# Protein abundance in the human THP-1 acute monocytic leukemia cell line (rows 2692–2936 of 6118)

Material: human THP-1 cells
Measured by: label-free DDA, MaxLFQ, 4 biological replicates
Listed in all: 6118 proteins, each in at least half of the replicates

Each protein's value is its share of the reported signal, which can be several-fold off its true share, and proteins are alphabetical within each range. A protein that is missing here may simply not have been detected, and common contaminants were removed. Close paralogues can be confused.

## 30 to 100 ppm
ABCB10
ACSS1
ACTR8
ADPRS
AGPAT5
AIG1
AKAP8L
ALDH3A2
ARAP1
ARF6
ATF1
ATM
BAG1
BAZ2A
BDH1
BMI1
BRK1
BRPF1
CASP4
CCDC88B
CD2BP2
CD81
CDC42BPA
CDK4
CDK5
CHAF1B
CHCHD2/CHCHD2P9
CHD3
CIT
CKS1B
CLPTM1L
CMAS
CNOT11
CNOT2
COG2
COG4
COG5
COMMD9
COPS8
CRELD2
CSTF2
CXXC1
CYBB
DAGLB
DCAF13
DDAH1
DDI2
DDX51
DENND3
DENND4A
DHODH
DHPS
DIABLO
DIMT1
DRG2
EFL1
EGLN1
EHMT1
EHMT2
EIF2AK2
ELP2
ENY2
EPHA7
EXOSC7
EXOSC8
EXOSC9
EZH2
FADS1
FAHD2A
FAM3C
FASTKD2
FCGR1A/FCGR1BP
FDXR
FLI1
FLOT1
FOCAD
FTO
GABARAPL2
GCC2
GGA1
GLA
GOLPH3L
GPATCH4
GTF3C2
H1-4
HAGH
HCK
HIBADH
HIP1
HMOX2
HNRNPH2
HPF1
HSDL2
IDH3G
IFIT5
IFT25
IL17RA
INTS13
INTS5
IPO8
IQGAP3
KAT7
KDM4A
KEAP1
KIAA0930
KIF20B
KIN
KIT
LAT2
LILRB4
LIMD2
LRRFIP2
LSG1
LSM2
LSS
LUZP1
LZTFL1
MAFG
MAIP1
MAP1B
MAP3K7
MAP4K4
MAVS
MCTS1
MED1
MED23
MFSD10
MGST1
MON2
MRPL11
MRPL15
MRPL19
MRPL43
MRPL45
MRPL47
MRPL49
MRPS25
MRPS35
NCDN
NDRG3
NECAP2
NIT1
NOL11
NOM1
NRBP1
NUDCD2
NUDT2
NUP37
ORC3
OSBPL1A
PANK4
PARN
PBDC1
PCCA
PCCB
PCLAF
PCNT
PEA15
PEX11B
PFDN4
PIGK
PIH1D1
PIK3C3
PIK3CG
POLA1
POLA2
POLR1D
PPIL3
PPME1
PPP1CC
PPP1R2/PPP1R2B
PPP2R1B
PPP4R1
PRKACB
PRRC1
PSME3IP1
PTCD1
PTER
PTGES2
PTMS
PTPA
PYCR1
QDPR
RAB4A
RAB5A
RACGAP1
RALA
RBM42
RBM5
RBPJ
RCN2
RDH11
RFT1
RPF2
RRP15
RSF1
SAP30BP
SDF2
SEC24A
SERF2
SERPINB10
SFSWAP
SH3GL1
SHMT1
SIPA1
SMARCAD1
SNAP29
SP1
SPARC
SRA1
TACC1
TCIRG1
TEX2
TGOLN2
THBD
THOC7
TIA1
TMA16
TMEM30A
TMT1B
TP53RK
TRA2A
TRIP4
TRMT1L
TSG101
TST
TXNRD2
UAP1L1
UBE2J1
UBE2Q1
UBE2S
USP47
VPS18
VPS33A
VPS33B
VPS4A
WASF2
WDR46
WDR55
WDR70
WIZ
WRN
XRN1
ZMYM4
ZNRD2